## Effect of a prior heat shock on the Saccharomyces cerevisiae proteome after 20 h of glucose starvation

Budding yeast were given a 30-minute heat shock at 42 °C with 30 minutes of recovery at 30 °C, then kept without glucose for 20 hours. They are compared with cells starved for the same time without the heat shock. The heat shock switches on stress-response genes before glucose is removed.

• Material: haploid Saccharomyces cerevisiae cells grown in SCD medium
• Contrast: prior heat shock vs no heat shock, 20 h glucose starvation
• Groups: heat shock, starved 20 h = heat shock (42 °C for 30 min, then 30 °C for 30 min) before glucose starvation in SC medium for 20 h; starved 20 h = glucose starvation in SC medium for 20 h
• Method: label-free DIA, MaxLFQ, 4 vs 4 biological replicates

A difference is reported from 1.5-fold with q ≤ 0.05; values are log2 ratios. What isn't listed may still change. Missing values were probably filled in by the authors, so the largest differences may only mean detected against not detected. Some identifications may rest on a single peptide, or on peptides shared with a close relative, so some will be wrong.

Of 3308 proteins compared, 219 were higher and 80 lower in “heat shock, starved 20 h” than in “starved 20 h”.

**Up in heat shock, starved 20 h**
• SSA4 [P22202]: +5.0, q=2e-05
• HSP26 [P15992]: +3.8, q=3e-05
• ALD3 [P54114]: +3.4, q=1e-05
• CTT1: +2.6, q=1e-05
• FMP16 [Q12497]: +2.5, q=0.0004
• HSP104 [P31539]: +2.5, q=4e-05
• GND2 [P53319]: +2.4, q=0.0008
• TFS1 [P14306]: +2.4, q=0.0001
• FMP45 [Q07651]: +2.4, q=0.001
• SSA3 [P09435]: +2.4, q=2e-05
• YHR138C [P38841]: +2.2, q=0.001
• RTC3 [P38804]: +2.2, q=0.01
• HBT1 [Q07653]: +2.1, q=0.001
• UIP4 [Q08926]: +2.1, q=0.008
• YGP1 [P38616]: +2.1, q=0.02
• PGM2 [P37012]: +2.1, q=0.0007
• HSP42 [Q12329]: +2.1, q=7e-05
• HSP12 [P22943]: +2.1, q=0.01
• HSP78 [P33416]: +2.1, q=3e-05
• HSP31 [Q04432]: +2.0, q=0.0005
• OYE3 [P41816]: +2.0, q=0.01
• HSP82 [P02829]: +2.0, q=0.0008
• UGA2 [P38067]: +1.9, q=0.002
• PCK1 [P10963]: +1.9, q=0.0002
• CYC7 [P00045]: +1.9, q=0.0005
• TKL2 [P33315]: +1.8, q=0.001
• PIN3 [Q06449]: +1.8, q=0.002
• YNL194C [P40169]: +1.8, q=0.0005
• TMA17 [Q12513]: +1.8, q=0.01
• GRE3 [P38715]: +1.8, q=0.002
• YSP3 [P25036]: +1.8, q=0.02
• TDH1 [P00360]: +1.8, q=0.001
• PAI3 [P01094]: +1.7, q=0.03
• SIS1 [P25294]: +1.7, q=0.0006
• SOL4 [P53315]: +1.7, q=0.001
• YBR085C-A [O43137]: +1.7, q=0.003
• CPR2 [P23285]: +1.7, q=0.005
• YGR201C [P42936]: +1.7, q=0.01
• ADY2 [P25613]: +1.6, q=0.006
• IGD1 [P43598]: +1.6, q=0.008
• DDR48 [P18899]: +1.6, q=0.009
• STF2 [P16965]: +1.6, q=0.001
• FES1 [P38260]: +1.6, q=0.0007
• YGR127W [P53275]: +1.6, q=0.0006
• SSA1 [P10591]: +1.5, q=0.0008
• SPG4: +1.5, q=0.009
• GRE1 [Q08969]: +1.5, q=0.009
• YLR177W [Q06251]: +1.5, q=0.006
• NQM1 [P53228]: +1.5, q=0.003
• GLC3 [P32775]: +1.5, q=0.0006
• CPR6 [P53691]: +1.4, q=0.0008
• STR3 [P53101]: +1.4, q=0.006
• LEE1 [Q02799]: +1.4, q=0.008
• IGO2 [Q9P305]: +1.4, q=0.05
• GRX1 [P25373]: +1.4, q=0.002
• KAR2 [P16474]: +1.4, q=0.0007
• GCY1 [P14065]: +1.4, q=0.001
• TSL1 [P38427]: +1.4, q=0.0008
• ICL1 [P28240]: +1.4, q=0.01
• CRH1 [P53301]: +1.4, q=0.01
• OM45 [P16547]: +1.4, q=0.008
• GCV3 [P39726]: +1.4, q=0.02
• YJL068C [P40363]: +1.4, q=0.02
• HBN1 [Q96VH4]: +1.4, q=0.007
• AMS1 [P22855]: +1.4, q=0.0005
• YJR096W [P47137]: +1.3, q=0.006
• CTA1 [P15202]: +1.3, q=0.002
• YMR090W [Q04304]: +1.3, q=0.001
• GDB1 [Q06625]: +1.3, q=0.02
• MLS1: +1.3, q=0.007
• PUP2 [P32379]: +1.3, q=0.01
• STI1 [P15705]: +1.3, q=0.01
• FAT3: +1.3, q=0.01
• RTN2 [Q12443]: +1.3, q=0.003
• SCW10 [Q04951]: +1.3, q=0.04
• PRE2 [P30656]: +1.3, q=0.001
• CCP1 [P00431]: +1.3, q=0.004
• AZF1 [P41696]: +1.3, q=0.02
• ECM38 [Q05902]: +1.3, q=0.04
• PBI2: +1.3, q=0.006
• ATH1 [P48016]: +1.2, q=0.003
• PIR3: +1.2, q=0.04
• PRE7 [P23724]: +1.2, q=0.002
• HEF3 [P53978]: +1.2, q=0.001
• MRP8 [P35719]: +1.2, q=0.01
• PHM7 [Q12252]: +1.2, q=0.002
• PDI1 [P17967]: +1.2, q=0.004
• MIA40 [P36046]: +1.2, q=0.03
• SOD2 [P00447]: +1.2, q=0.004
• GOR1 [P53839]: +1.2, q=0.001
• YHR202W [P38887]: +1.2, q=0.02
• TSA2 [Q04120]: +1.2, q=0.02
• SUC2 [P00724]: +1.2, q=0.01
• PHO8 [P11491]: +1.2, q=0.009
• PUP3 [P25451]: +1.2, q=0.001
• YPS1 [P32329]: +1.2, q=0.001
• WWM1 [P43582]: +1.2, q=0.03
• PRE9 [P23638]: +1.2, q=0.006
• PRE4 [P30657]: +1.2, q=0.003
• YER079W [P40052]: +1.2, q=0.02
• APE1 [P14904]: +1.2, q=0.04
• OYE2 [Q03558]: +1.2, q=0.002
• GLC8 [P41818]: +1.1, q=0.04
• PLB1 [P39105]: +1.1, q=0.01
• YDL124W [Q07551]: +1.1, q=0.006
• MMF1 [P40185]: +1.1, q=0.04
• PNC1 [P53184]: +1.1, q=0.02
• GPM2 [Q12008]: +1.1, q=0.003
• THI20 [Q08224]: +1.1, q=0.04
• APJ1 [P53940]: +1.1, q=0.003
• TMC1 [Q08422]: +1.1, q=0.03
• PUN1 [Q06991]: +1.1, q=0.009
• PRE8 [P23639]: +1.1, q=0.02
• ACB1 [P31787]: +1.1, q=0.02
• SSO2 [P39926]: +1.1, q=0.01
• HXT5 [P38695]: +1.1, q=0.05
• LRE1 [P25579]: +1.1, q=0.04
• THI6 [P41835]: +1.1, q=0.02
• BBC1 [P47068]: +1.1, q=0.03
• RNY1 [Q02933]: +1.1, q=0.01
• DCS2 [Q12123]: +1.1, q=0.01
• RBL2 [P48606]: +1.1, q=0.02
• PET10 [P36139]: +1.1, q=0.01
• PRB1 [P09232]: +1.0, q=0.007
• IDP2 [P41939]: +1.0, q=0.03
• BNA5 [Q05979]: +1.0, q=0.005
• TPM2 [P40414]: +1.0, q=0.03
• YOR289W [Q12012]: +1.0, q=0.03
• PRE6 [P40303]: +1.0, q=0.02
• IES4 [Q08561]: +1.0, q=0.04
• GPH1 [P06738]: +1.0, q=0.009
• YPL247C [Q12523]: +1.0, q=0.003
• TPO1 [Q07824]: +1.0, q=0.004
• PRE1 [P22141]: +1.0, q=0.04
• YNR034W-A [Q3E841]: +1.0, q=0.01
• SIL1 [Q08199]: +1.0, q=0.03
• GLO1 [P50107]: +1.0, q=0.02
• GLO4 [Q12320]: +1.0, q=0.02
• UGA1 [P17649]: +0.9, q=0.006
• EIS1: +0.9, q=0.05
• YDR262W [Q12331]: +0.9, q=0.003
• PRE5 [P40302]: +0.9, q=0.03
• SSP120 [P39931]: +0.9, q=0.03
• SCL1 [P21243]: +0.9, q=0.02
• TPO4 [Q12256]: +0.9, q=0.04
• PYK2 [P52489]: +0.9, q=0.02
• MSO1 [P53604]: +0.9, q=0.02
• YGR130C [P53278]: +0.9, q=0.05
• SSE2 [P32590]: +0.9, q=0.002
• AIM3: +0.9, q=0.03
• ACH1 [P32316]: +0.9, q=0.007
• CAT8 [P39113]: +0.9, q=0.008
• PRE10 [P21242]: +0.9, q=0.03
• ISN1 [Q99312]: +0.9, q=0.01
• YSA1 [Q01976]: +0.9, q=0.04
• OPI10 [Q08202]: +0.9, q=0.006
• MET17 [P06106]: +0.9, q=0.02
• PUT2 [P07275]: +0.9, q=0.02
• PEP4 [P07267]: +0.9, q=0.04
• ECM4 [P36156]: +0.9, q=0.02
• HRI1: +0.9, q=0.009
• YOR111W [Q99210]: +0.9, q=0.006
• MSC3 [Q05812]: +0.9, q=0.007
• GLR1 [P41921]: +0.9, q=0.005
• YDL086W [Q07505]: +0.9, q=0.01
• SGT2 [Q12118]: +0.9, q=0.03
• PEX19: +0.9, q=0.04
• SHP1 [P34223]: +0.9, q=0.04
• DLD2 [P46681]: +0.8, q=0.02
• SFK1 [P35735]: +0.8, q=0.02
• PMI40 [P29952]: +0.8, q=0.02
• AIP1 [P46680]: +0.8, q=0.04
• ADH2 [P00331]: +0.8, q=0.03
• ICL2 [Q12031]: +0.8, q=0.01
• YNK1 [P36010]: +0.8, q=0.03
• FRD1 [P32614]: +0.8, q=0.04
• MHO1 [P47085]: +0.8, q=0.03
• POL30 [P15873]: +0.8, q=0.02
• SLM1 [P40485]: +0.8, q=0.007
• HXK1 [P04806]: +0.8, q=0.009
• FOX2 [Q02207]: +0.8, q=0.01
• SSA2 [P10592]: +0.8, q=0.02
• YMR196W [Q04336]: +0.8, q=0.008
• GCV1 [P48015]: +0.8, q=0.02
• PRX1 [P34227]: +0.8, q=0.009
• FAA2 [P39518]: +0.8, q=0.03
• SAF1 [P38352]: +0.8, q=0.02
• OTU1 [P43558]: +0.8, q=0.02
• NTH1 [P32356]: +0.7, q=0.01
• RAD52 [P06778]: +0.7, q=0.04
• MET22 [P32179]: +0.7, q=0.03
• CDC37 [P06101]: +0.7, q=0.02
• MSC1 [Q03104]: +0.7, q=0.008
• UFD1 [P53044]: +0.7, q=0.01
• ZWF1 [P11412]: +0.7, q=0.02
• MXR1 [P40029]: +0.7, q=0.02
• SDS22 [P36047]: +0.7, q=0.009
• CAT2 [P32796]: +0.7, q=0.04
• BTN2 [P53286]: +0.7, q=0.005
• PFK26 [P40433]: +0.7, q=0.03
• LAP2 [Q10740]: +0.7, q=0.04
• FDC1 [Q03034]: +0.7, q=0.02
• ALD4 [P46367]: +0.7, q=0.04
• TPI1 [P00942]: +0.7, q=0.04
• ATG20: +0.7, q=0.03
• SKP1 [P52286]: +0.7, q=0.03
• MET3 [P08536]: +0.7, q=0.05
• NNR2 [P36059]: +0.7, q=0.04
• RAS2 [P01120]: +0.7, q=0.02
• JEM1 [P40358]: +0.6, q=0.03
• RPN14 [P53196]: +0.6, q=0.04
• AAT2 [P23542]: +0.6, q=0.03
• GCV2 [P49095]: +0.6, q=0.04
• YCP4 [P25349]: +0.6, q=0.01
• ARO8 [P53090]: +0.6, q=0.04
• MHP1 [P43638]: +0.6, q=0.05
• MDJ1 [P35191]: +0.6, q=0.05
• SPT2 [P06843]: +0.6, q=0.02
• LSC2 [P53312]: +0.6, q=0.05

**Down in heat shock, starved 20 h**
• Myo-inositol transporter 1 (ITR1) [P30605]: -2.4, q=6e-05
• STE2: -2.0, q=0.002
• Carbamoyl phosphate synthase arginine-specific small chain (CPA1) [P07258]: -1.9, q=6e-05
• Low specificity L-threonine aldolase (GLY1) [P37303]: -1.6, q=0.001
• 5-aminolevulinate synthase, mitochondrial (HEM1) [P09950]: -1.5, q=0.001
• Chitin synthase 3 (CHS3) [P29465]: -1.5, q=0.001
• Acyl-CoA desaturase 1 (OLE1) [P21147]: -1.5, q=0.0006
• Valine amino-acid permease (BAP3) [P41815]: -1.5, q=0.05
• Uncharacterized protein YGL117W (YGL117W) [P53133]: -1.4, q=0.008
• Histidine permease (HIP1) [P06775]: -1.4, q=0.04
• UPF0642 protein YBL028C (YBL028C) [P38202]: -1.3, q=0.003
• 1,3-beta-glucan synthase component FKS1 (FKS1) [P38631]: -1.3, q=0.01
• CHO2: -1.3, q=0.004
• Ubiquitin-conjugating enzyme E2 6 (UBC6) [P33296]: -1.2, q=0.02
• Probable pseudouridine-5'-phosphatase YKL033W-A (YKL033W-A) [Q86ZR7]: -1.2, q=0.005
• Squalene epoxidase ERG1 (ERG1) [P32476]: -1.2, q=0.002
• Protein SDA1 (SDA1) [P53313]: -1.2, q=0.02
• Uncharacterized protein YDR514C (YDR514C) [Q04408]: -1.1, q=0.003
• S-adenosylmethionine permease SAM3 (SAM3) [Q08986]: -1.1, q=0.001
• S-adenosyl-L-methionine-dependent tRNA 4-demethylwyosine synthase (TYW1) [Q08960]: -1.1, q=0.01
• Acetyl-coenzyme A synthetase 2 (ACS2) [P52910]: -1.1, q=0.04
• Ribonucleoside-diphosphate reductase large chain 1 (RNR1) [P21524]: -1.1, q=0.04
• Suppressor of disruption of TFIIS (SDT1) [P53078]: -1.1, q=0.04
• Uncharacterized protein YML119W (YML119W) [Q03208]: -1.1, q=0.03
• C-22 sterol desaturase ERG5 (ERG5) [P54781]: -1.0, q=0.01
• Fatty acid synthase subunit beta (FAS1) [P07149]: -1.0, q=0.05
• Uncharacterized protein YDL157C, mitochondrial (YDL157C) [Q12082]: -1.0, q=0.04
• Nucleolar GTP-binding protein 2 (NOG2) [P53742]: -1.0, q=0.02
• Iron transport multicopper oxidase FET3 (FET3) [P38993]: -1.0, q=0.006
• Ceramide very long chain fatty acid hydroxylase SCS7 (SCS7) [Q03529]: -1.0, q=0.005
• Bud site selection protein 20 (BUD20) [Q08004]: -1.0, q=0.001
• Monothiol glutaredoxin-7 (GRX7) [P38068]: -1.0, q=0.03
• Hexaprenyl pyrophosphate synthase, mitochondrial (COQ1) [P18900]: -1.0, q=0.003
• Nucleolar protein 4 (NOP4) [P37838]: -1.0, q=0.003
• Sphingoid long chain base kinase 4 (LCB4) [Q12246]: -1.0, q=0.006
• Broad-specificity phosphatase YOR283W (YOR283W) [Q12040]: -0.9, q=0.004
• Vacuolar zinc transporter ZRC1 (ZRC1) [P20107]: -0.9, q=0.02
• 3-ketodihydrosphingosine reductase TSC10 (TSC10) [P38342]: -0.9, q=0.01
• Monothiol glutaredoxin-5, mitochondrial (GRX5) [Q02784]: -0.9, q=0.03
• Medium-chain fatty acid ethyl ester synthase/esterase 2 (EHT1) [P38295]: -0.9, q=0.02
• Transaminated amino acid decarboxylase (ARO10) [Q06408]: -0.9, q=0.02
• Ribosome biogenesis protein RLP7 (RLP7) [P40693]: -0.9, q=0.03
• Isoleucine--tRNA ligase, mitochondrial (ISM1) [P48526]: -0.8, q=0.04
• LIP5: -0.8, q=0.01
• DUR1: -0.8, q=0.01
• Oxysterol-binding protein homolog 3 (OSH3) [P38713]: -0.8, q=0.03
• Biotin synthase, mitochondrial (BIO2) [P32451]: -0.8, q=0.04
• General amino-acid permease GAP1 (GAP1) [P19145]: -0.8, q=0.01
• AGP1: -0.8, q=0.04
• Small ribosomal subunit protein bS6m (MRP17) [P28778]: -0.8, q=0.03
• Zinc-regulated transporter 3 (ZRT3) [P34240]: -0.8, q=0.03
• Homocitrate dehydratase, mitochondrial (ACO2) [P39533]: -0.8, q=0.03
• Low-affinity glucose transporter HXT1 (HXT1) [P32465]: -0.8, q=0.04
• Alpha-1,3-mannosyltransferase MNN1 (MNN1) [P39106]: -0.8, q=0.02
• DNA polymerase alpha subunit B (POL12) [P38121]: -0.8, q=0.02
• Acetolactate synthase small subunit, mitochondrial (ILV6) [P25605]: -0.8, q=0.04
• High-affinity glutamine permease (GNP1) [P48813]: -0.8, q=0.02
• DNA polymerase alpha catalytic subunit A (POL1) [P13382]: -0.7, q=0.02
• rRNA-processing protein FCF1 (FCF1) [Q05498]: -0.7, q=0.03
• Elongation factor 1-gamma 2 (TEF4) [P36008]: -0.7, q=0.02
• Transcriptional regulatory protein GAT1 (GAT1) [P43574]: -0.7, q=0.008
• Transmembrane 9 superfamily member 1 (EMP70) [P32802]: -0.7, q=0.05
• Thymidylate synthase (CDC21) [P06785]: -0.7, q=0.02
• tRNA-dihydrouridine(20a/20b) synthase [NAD(P)+] (DUS4) [Q06063]: -0.7, q=0.03
• ATP-dependent RNA helicase MSS116, mitochondrial (MSS116) [P15424]: -0.7, q=0.04
• Beta-glucan synthesis-associated protein KRE6 (KRE6) [P32486]: -0.7, q=0.05
• DRE2: -0.7, q=0.02
• Phosphatidylserine decarboxylase proenzyme 1, mitochondrial (PSD1) [P39006]: -0.7, q=0.03
• NSA2: -0.7, q=0.02
• Nonsense-mediated mRNA decay protein 5 (NMD5) [P46970]: -0.6, q=0.03
• DNA mismatch repair protein MSH2 (MSH2) [P25847]: -0.6, q=0.01
• Glutamate synthase [NADH] (GLT1) [Q12680]: -0.6, q=0.03
• Superoxide dismutase 1 copper chaperone (CCS1) [P40202]: -0.6, q=0.04
• Mannosyltransferase KTR6 (KTR6) [P54070]: -0.6, q=0.04
• Protein SSD1 (SSD1) [P24276]: -0.6, q=0.05
• MNN5: -0.6, q=0.04
• N-alpha-acetyltransferase 30 (MAK3) [Q03503]: -0.6, q=0.04
• Small ribosomal subunit protein mS27 (MRP13) [P12686]: -0.6, q=0.04
• Valine/tyrosine/tryptophan amino-acid permease 1 (TAT1) [P38085]: -0.6, q=0.04
• DNA ligase 1 (CDC9) [P04819]: -0.6, q=0.03

Heat-shock chaperones (SSA4, SSA3, HSP26, HSP42, HSP78, HSP82, HSP104) remain several-fold higher after 20 h of starvation. Lower proteins include enzymes of ergosterol and fatty-acid synthesis (ERG1, ERG5, OLE1, FAS1) and several nutrient permeases.